Title: Canis lupus TAGLN (Transgelin)

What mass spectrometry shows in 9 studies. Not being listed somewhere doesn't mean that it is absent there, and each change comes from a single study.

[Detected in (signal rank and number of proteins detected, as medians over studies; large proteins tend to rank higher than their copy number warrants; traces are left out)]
  mammary tumor	no. 42 of 2000 (1 study)
  mammary gland stroma	no. 49 of 160 (1 study)
  cerebrospinal fluid	no. 250 of 1000 (1 study)
  endothelial colony-forming cells	no. 1800 of 7200 (1 study)

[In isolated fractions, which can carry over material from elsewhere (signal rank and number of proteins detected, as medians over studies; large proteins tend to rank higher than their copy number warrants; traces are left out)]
  adipose-derived mesenchymal stem cells, culture medium	no. 40 of 580 (2 studies, 34 to 45)
  proximal colon, mucus	no. 340 of 3200 (1 study)
  distal colon, mucus	no. 370 of 3600 (1 study)
  cecum, mucus	no. 390 of 2700 (1 study)
  cerebrospinal fluid, depleted of abundant proteins	no. 300 of 1100 (1 study)
  duodenum, mucus	no. 560 of 3300 (1 study)
  jejunum, mucus	no. 620 of 3500 (1 study)
  dog uterine stromal cells, extracellular vesicles	no. 540 of 2200 (1 study)

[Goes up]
  cancer-associated stroma vs matched normal stroma [laser-capture microdissected stroma of canine simple mammary carcinoma tissue]: 5.2-fold (n=14)

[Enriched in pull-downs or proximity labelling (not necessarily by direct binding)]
  Pals1-APEX2-EGFP (0 min) vs NES-APEX2 control [streptavidin pull-downs of APEX2 proximity-labelled proteins from MDCK-II cells]: 2.8-fold (n=4)

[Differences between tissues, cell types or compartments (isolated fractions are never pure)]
  SEC fraction 3 (EV-enriched) vs intact CSF [pooled cerebrospinal fluid from dogs]: 2.8-fold lower (n=3)